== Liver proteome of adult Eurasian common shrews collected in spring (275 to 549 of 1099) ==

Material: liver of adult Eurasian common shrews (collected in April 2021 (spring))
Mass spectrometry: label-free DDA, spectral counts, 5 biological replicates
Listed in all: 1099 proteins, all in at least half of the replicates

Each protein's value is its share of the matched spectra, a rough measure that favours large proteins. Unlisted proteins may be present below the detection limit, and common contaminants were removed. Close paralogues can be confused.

XP_004610928.2: 1000 ppm; long-chain specific acyl-CoA dehydrogenase, mitochondrial (XP_054977817.1): 1000 ppm; protein mono-ADP-ribosyltransferase PARP3 (XP_054991926.1): 1000 ppm; transketolase (XP_054992874.1): 1000 ppm; transaldolase (XP_054997785.1): 1000 ppm; XP_004605917.1: 1000 ppm; XP_004602261.2: 990 ppm; XP_012791550.2: 990 ppm; D-dopachrome decarboxylase (XP_004607497.1): 990 ppm; cytochrome b5 type B (XP_004600619.2): 980 ppm; 3-mercaptopyruvate sulfurtransferase (XP_054998193.1): 980 ppm; basigin isoform X1 (XP_054982430.1): 970 ppm; XP_054979555.1: 960 ppm; receptor of activated protein C kinase 1 (XP_004615363.1): 960 ppm; XP_004610416.1: 950 ppm; annexin A11 (XP_004615500.1): 950 ppm.
sodium/potassium-transporting ATPase subunit beta-1 (XP_054975887.1): 930 ppm; succinate--CoA ligase (XP_004604627.1): 930 ppm; carbonic anhydrase 14 (XP_004618176.2): 930 ppm; XP_054995389.1: 920 ppm; vimentin (XP_004605401.1): 920 ppm; XP_054990645.1: 910 ppm; XP_054995077.1: 900 ppm; XP_012790120.2: 900 ppm; XP_054997721.1: 900 ppm; XP_004608346.1: 890 ppm; NADH dehydrogenase [ubiquinone] flavoprotein 2, mitochondrial (XP_004611854.1): 890 ppm; XP_054974407.1: 880 ppm; glutathione hydrolase 1 proenzyme (XP_004607496.1): 880 ppm; ADP/ATP translocase 3 (XP_054979587.1): 880 ppm; dihydrolipoyl dehydrogenase, mitochondrial (XP_004602158.1): 870 ppm; 3-hydroxyisobutyrate dehydrogenase, mitochondrial (XP_004604114.1): 870 ppm.
glucosidase 2 subunit beta (XP_054985368.1): 870 ppm; XP_054981989.1: 870 ppm; XP_004607517.2: 860 ppm; gamma-glutamyl hydrolase (XP_004602484.1): 860 ppm; 60S ribosomal protein L27 (XP_004608876.1): 860 ppm; XP_054983674.1: 860 ppm; XP_004614285.1: 860 ppm; transcription factor A, mitochondrial isoform X2 (XP_004607685.1): 860 ppm; protein S100-A1 (XP_004619293.1): 850 ppm; ras-related protein Rab-7a (XP_054991153.1): 850 ppm; 40S ribosomal protein S2 (XP_004604246.1): 850 ppm; alanine--glyoxylate aminotransferase 2, mitochondrial (XP_055003144.1): 850 ppm; XP_004609208.1: 840 ppm; XP_004618665.3: 840 ppm; XP_012789010.2: 840 ppm; XP_054987485.1: 840 ppm.
XP_054985529.1: 830 ppm; phenylalanine-4-hydroxylase isoform X1 (XP_004602835.1): 830 ppm; elongation factor Tu, mitochondrial (XP_004615894.1): 820 ppm; tropomyosin beta chain isoform X3 (XP_004600278.1): 820 ppm; XP_004609002.2: 820 ppm; bifunctional 3'-phosphoadenosine 5'-phosphosulfate synthase 2 (XP_054974678.1): 810 ppm; 3-hydroxyacyl-CoA dehydrogenase type-2 (XP_004606530.1): 810 ppm; XP_012790433.2: 810 ppm; XP_004605789.2: 810 ppm; dihydropteridine reductase (XP_054996248.1): 810 ppm; cytochrome P450 2C5-like (XP_012791254.2): 810 ppm; lysosome-associated membrane glycoprotein 1 (XP_054973897.1): 800 ppm; aspartate dehydrogenase domain-containing protein isoform X2 (XP_004619927.2): 800 ppm; translocon-associated protein subunit delta (XP_004606567.1): 800 ppm; high mobility group nucleosome-binding domain-containing protein 5 (XP_054976411.1): 770 ppm; CDGSH iron-sulfur domain-containing protein 1 (XP_004607579.1): 770 ppm.
translationally-controlled tumor protein (XP_054977895.1): 770 ppm; alanine aminotransferase 2 (XP_004600748.2): 770 ppm; glutathione S-transferase Mu 2-like (XP_054994931.1): 770 ppm; superoxide dismutase (XP_054993059.1): 770 ppm; 60S ribosomal protein L13 (XP_055001756.1): 770 ppm; transmembrane emp24 domain-containing protein 9 (XP_054980231.1): 770 ppm; hydroxyacid-oxoacid transhydrogenase, mitochondrial isoform X2 (XP_004602475.1): 770 ppm; charged multivesicular body protein 4b (XP_004612619.1): 760 ppm; kynurenine 3-monooxygenase (XP_004619072.2): 760 ppm; ketohexokinase isoform X2 (XP_004618986.1): 760 ppm; XP_004607447.1: 750 ppm, detected in 4 of 5; XP_054995692.1: 750 ppm; XP_054987307.1: 740 ppm; XP_004604893.1: 740 ppm; glyoxylate reductase/hydroxypyruvate reductase (XP_004600303.1): 740 ppm; 40S ribosomal protein S8 (XP_054995160.1): 740 ppm.
cytochrome c oxidase subunit 6B1 (XP_004600792.1): 740 ppm; endoplasmic reticulum resident protein 29 (XP_012788809.2): 740 ppm; integrin beta-1 (XP_055003012.1): 740 ppm; protein S100-A8 (XP_004620092.1): 730 ppm; XP_055003128.1: 730 ppm; thioredoxin (XP_004600349.1): 730 ppm; XP_004616528.2: 730 ppm; XP_004606087.1: 720 ppm; liver carboxylesterase 1 (XP_055001485.1): 720 ppm; XP_054988641.1: 720 ppm; XP_004607528.2: 710 ppm; XP_004618714.1: 710 ppm; ethanolamine-phosphate phospho-lyase (XP_054999919.1): 710 ppm; 40S ribosomal protein S25 (XP_004604795.1): 710 ppm; XP_054982471.1: 700 ppm; nucleobindin-1 (XP_055002167.1): 700 ppm, detected in 4 of 5.
transcription factor BTF3 homolog 4 isoform X1 (XP_004607184.1): 700 ppm; succinate--CoA ligase (XP_004612073.2): 700 ppm; glutathione S-transferase theta-1-like (XP_004607626.1): 700 ppm; XP_054996987.1: 690 ppm; dihydropyrimidine dehydrogenase (XP_055001202.1): 680 ppm; lysosomal acid lipase/cholesteryl ester hydrolase (XP_012787942.1): 680 ppm; XP_054993567.1: 680 ppm; cytochrome P450 2D14-like (XP_004610790.2): 680 ppm; XP_012788785.2: 680 ppm; XP_004606414.2: 670 ppm; XP_054989037.1: 670 ppm; 40S ribosomal protein S5 (XP_004616982.1): 670 ppm; XP_004614793.2: 670 ppm; short-chain specific acyl-CoA dehydrogenase, mitochondrial (XP_055003117.1): 670 ppm; XP_054993570.1: 660 ppm; aldo-keto reductase family 1 member A1 isoform X2 (XP_004620601.1): 650 ppm.
XP_012789887.2: 650 ppm; XP_054984153.1: 650 ppm; immunoglobulin lambda-1 light chain-like (XP_055003305.1): 650 ppm; grpE protein homolog 1, mitochondrial (XP_004617532.2): 640 ppm; 60S ribosomal protein L10a (XP_004617766.1): 640 ppm; phosphatidylethanolamine-binding protein 1 (XP_004611126.1): 640 ppm; XP_054984446.1: 640 ppm; 40S ribosomal protein S10 (XP_004617708.1): 640 ppm; adrenodoxin (XP_004614196.2): 640 ppm; XP_004604849.1: 630 ppm; ras-related protein Rab-14 (XP_054979691.1): 630 ppm; UV excision repair protein RAD23 homolog B (XP_004600342.1): 630 ppm; NADH dehydrogenase [ubiquinone] 1 beta subcomplex subunit 4 (XP_004606750.1): 630 ppm; 2-oxoadipate dehydrogenase complex component E1 (XP_055003263.1): 630 ppm, detected in 4 of 5; apolipoprotein A-IV-like (XP_054989019.1): 630 ppm; XP_054990150.1: 630 ppm.
XP_054989269.1: 620 ppm; 14-3-3 protein beta/alpha (XP_054995182.1): 620 ppm; 40S ribosomal protein S7 (XP_054978200.1): 620 ppm; XP_054982404.1: 610 ppm; 3-ketoacyl-CoA thiolase, peroxisomal (XP_004614628.1): 610 ppm; poly(rC)-binding protein 1 (XP_004609202.1): 610 ppm; XP_054977179.1: 610 ppm; immunoglobulin lambda-1 light chain-like (XP_055003304.1): 610 ppm; XP_004611822.1: 610 ppm; alpha-1-acid glycoprotein-like isoform X1 (XP_054975562.1): 600 ppm; UMP-CMP kinase (XP_004620571.1): 600 ppm; XP_004616762.1: 600 ppm; electron transfer flavoprotein-ubiquinone oxidoreductase, mitochondrial (XP_004606207.2): 590 ppm, detected in 4 of 5; nuclear migration protein nudC (XP_004603539.1): 590 ppm; XP_004604989.1: 590 ppm; peptidyl-prolyl cis-trans isomerase B (XP_004611760.2): 590 ppm.
mitochondrial import inner membrane translocase subunit Tim8 A (XP_004611716.1): 580 ppm; prosaposin (XP_054989180.1): 580 ppm; XP_054978370.1: 580 ppm; 60S ribosomal protein L13a isoform X1 (XP_004619892.1): 580 ppm; NADH dehydrogenase [ubiquinone] flavoprotein 1, mitochondrial (XP_004618537.1): 580 ppm; peroxiredoxin-4 (XP_054977016.1): 580 ppm; alpha-1-acid glycoprotein-like (XP_004621199.1): 580 ppm; XP_054974381.1: 570 ppm; cytochrome c1, heme protein, mitochondrial (XP_004618708.1): 570 ppm; omega-amidase NIT2 (XP_054982632.1): 570 ppm; cadherin-2 (XP_054983757.1): 570 ppm; LRP chaperone MESD (XP_004617668.1): 560 ppm; alpha-methylacyl-CoA racemase (XP_004605615.2): 560 ppm; histidine-rich glycoprotein (XP_054984047.1): 560 ppm, detected in 4 of 5; Transthyretin (TTR): 560 ppm; macrophage migration inhibitory factor (XP_004607500.1): 560 ppm.
histone H1.0 (XP_054997138.1): 560 ppm; cytochrome P450 2C21-like (XP_012791250.1): 560 ppm, detected in 4 of 5; adenosine 5'-monophosphoramidase HINT2 (XP_004600287.2): 560 ppm; cytoplasmic aconitate hydratase (XP_054990148.1): 560 ppm; 60S ribosomal protein L14 (XP_004614607.1): 560 ppm; GTP cyclohydrolase 1 feedback regulatory protein (XP_004609630.1): 560 ppm; NADH dehydrogenase [ubiquinone] iron-sulfur protein 6, mitochondrial (XP_054974113.1): 560 ppm; kynurenine formamidase (XP_054989294.1): 550 ppm; glycine dehydrogenase (decarboxylating), mitochondrial (XP_054990363.1): 550 ppm; dihydropyrimidinase (XP_054983928.1): 550 ppm; 6-pyruvoyl tetrahydrobiopterin synthase (XP_004604752.1): 550 ppm; XP_004606782.2: 550 ppm; XP_004602271.1: 550 ppm; alpha-1-acid glycoprotein 1 (XP_004621196.2): 550 ppm; isovaleryl-CoA dehydrogenase, mitochondrial (XP_004609624.1): 540 ppm; mesencephalic astrocyte-derived neurotrophic factor (XP_004615265.3): 540 ppm.
agmatinase, mitochondrial (XP_004603711.2): 540 ppm; 60S acidic ribosomal protein P1 (XP_004611766.1): 540 ppm; serine/threonine-protein phosphatase PGAM5, mitochondrial isoform X1 (XP_004611070.1): 540 ppm; dnaJ homolog subfamily A member 1 (XP_054979913.1): 530 ppm, detected in 4 of 5; 40S ribosomal protein S6 (XP_004600231.1): 530 ppm; apolipoprotein F-like (XP_054984212.1): 530 ppm; methylmalonyl-CoA mutase, mitochondrial (XP_004605903.2): 530 ppm; glutathione peroxidase 3 (XP_004611645.2): 530 ppm; flavin reductase (NADPH) (XP_004620792.1): 530 ppm; hydroxymethylglutaryl-CoA lyase, mitochondrial isoform X1 (XP_004603493.2): 530 ppm; XP_004620449.1: 520 ppm; barrier-to-autointegration factor (XP_004618490.1): 520 ppm; beta-2-glycoprotein 1 (XP_004618039.2): 520 ppm; vesicle-associated membrane protein 3 (XP_054993576.1): 520 ppm; XP_004618544.1: 520 ppm; 5-beta-cholestane-3-alpha,7-alpha-diol 12-alpha-hydroxylase (XP_004614663.2): 520 ppm.
isocitrate dehydrogenase (XP_004617680.1): 520 ppm; XP_004617161.1: 520 ppm; ATP synthase membrane subunit K, mitochondrial (XP_054974746.1): 520 ppm; dolichyl-diphosphooligosaccharide--protein glycosyltransferase subunit 2 isoform X2 (XP_004612557.1): 520 ppm; C-type lectin domain family 10 member A (XP_012787351.2): 510 ppm; 60S acidic ribosomal protein P0 (XP_004611131.1): 510 ppm; plasminogen activator inhibitor 1 RNA-binding protein isoform X1 (XP_004607137.1): 510 ppm; histone H2B type 1-K-like (XP_004613999.2): 510 ppm; NADH dehydrogenase [ubiquinone] 1 beta subcomplex subunit 6 (XP_004600246.1): 500 ppm; long-chain fatty acid transport protein 2 (XP_004611839.2): 500 ppm; protein ERGIC-53 isoform X1 (XP_004601758.2): 500 ppm; XP_004604249.1: 500 ppm; L-gulonolactone oxidase (XP_054999526.1): 490 ppm; tyrosine aminotransferase (XP_055001961.1): 490 ppm; asialoglycoprotein receptor 2 (XP_054988182.1): 490 ppm; XP_004615794.1: 480 ppm.
actin, aortic smooth muscle (XP_004607550.1): 480 ppm; protein FAM136A (XP_004609196.1): 480 ppm; MICOS complex subunit MIC25 (XP_054991769.1): 480 ppm; 60S ribosomal protein L28 (XP_004616996.1): 480 ppm; sorting and assembly machinery component 50 homolog (XP_054998079.1): 480 ppm; 40S ribosomal protein S28 (XP_054981081.1): 480 ppm; XP_054984768.1: 480 ppm; thymidine phosphorylase isoform X2 (XP_004610837.1): 480 ppm; sepiapterin reductase (XP_004609172.1): 480 ppm; talin-1 isoform X1 (XP_004600282.1): 480 ppm; BAG family molecular chaperone regulator 3 (XP_054974894.1): 480 ppm; heat shock 70 kDa protein 4 isoform X2 (XP_004609917.1): 480 ppm; ras-related protein Rab-1B (XP_004618492.1): 470 ppm; XP_054976904.1: 470 ppm; XP_004620828.1: 470 ppm; tropomyosin alpha-1 chain isoform X20 (XP_004616753.1): 470 ppm.
endoplasmic reticulum resident protein 44 isoform X1 (XP_054979824.1): 470 ppm; cytochrome c oxidase subunit 7A1, mitochondrial (XP_004601084.1): 470 ppm; XP_012787549.2: 470 ppm; UDP-glucuronosyltransferase 1A1 isoform X1 (XP_012788707.2): 470 ppm; eukaryotic initiation factor 4A-I (XP_004604920.1): 470 ppm; ester hydrolase C11orf54 homolog isoform X2 (XP_004604886.1): 470 ppm; XP_054984637.1: 460 ppm; glycine cleavage system H protein, mitochondrial (XP_055001764.1): 460 ppm; protein NipSnap homolog 3A (XP_004600333.2): 460 ppm; alanine aminotransferase 1 (XP_054981847.1): 460 ppm; XP_054974804.1: 460 ppm; plectin isoform X20 (XP_004618698.2): 460 ppm; XP_004620310.1: 460 ppm; sterol 26-hydroxylase, mitochondrial (XP_054979160.1): 460 ppm, detected in 4 of 5; XP_054976352.1: 460 ppm; XP_054990896.1: 450 ppm.
XP_012789041.2: 450 ppm; alpha-2-macroglobulin receptor-associated protein (XP_004617468.2): 450 ppm; XP_054991134.1: 450 ppm; SEC14-like protein 2 (XP_055003189.1): 450 ppm; ras-related protein Ral-B (XP_004608207.1): 450 ppm; lactoylglutathione lyase isoform X1 (XP_012790619.1): 450 ppm; XP_054983007.1: 450 ppm, detected in 4 of 5; NADH dehydrogenase [ubiquinone] 1 alpha subcomplex subunit 8 (XP_004613621.2): 450 ppm; transmembrane emp24 domain-containing protein 10 (XP_004610274.1): 440 ppm; cytochrome b-c1 complex subunit 9 (XP_004615592.1): 440 ppm; cytochrome b-c1 complex subunit Rieske, mitochondrial (XP_004600751.2): 440 ppm; XP_004621744.1: 440 ppm; XP_054976587.1: 440 ppm; ATP-dependent Clp protease proteolytic subunit, mitochondrial (XP_004619538.1): 440 ppm; indolethylamine N-methyltransferase (XP_004606970.2): 440 ppm; XP_054983667.1: 440 ppm.
cathelicidin-1 (XP_054991139.1): 430 ppm, detected in 4 of 5; XP_054977546.1: 430 ppm; acyl-coenzyme A thioesterase 13 (XP_054981632.1): 430 ppm; serine--tRNA ligase, cytoplasmic (XP_054996733.1): 430 ppm; kynureninase (XP_054983023.1): 430 ppm; probable imidazolonepropionase isoform X1 (XP_004602810.2): 430 ppm; XP_054990153.1: 420 ppm, detected in 4 of 5; stress-induced-phosphoprotein 1 (XP_004618427.2): 420 ppm, detected in 4 of 5; NADH dehydrogenase [ubiquinone] 1 beta subcomplex subunit 11, mitochondrial (XP_004612991.1): 420 ppm; XP_012789492.2: 410 ppm; XP_054999410.1: 410 ppm; dehydrogenase/reductase SDR family member 4 isoform X1 (XP_004609514.1): 410 ppm; toll-interacting protein isoform X1 (XP_004602940.1): 410 ppm, detected in 4 of 5; sulfotransferase 1C4 (XP_004621764.2): 410 ppm; alpha-1-acid glycoprotein-like (XP_004621194.2): 410 ppm; XP_054982487.1: 410 ppm.
XP_004622918.2: 410 ppm; rho GDP-dissociation inhibitor 1 (XP_054987459.1): 400 ppm; splicing factor, proline- and glutamine-rich isoform X1 (XP_054995671.1): 400 ppm.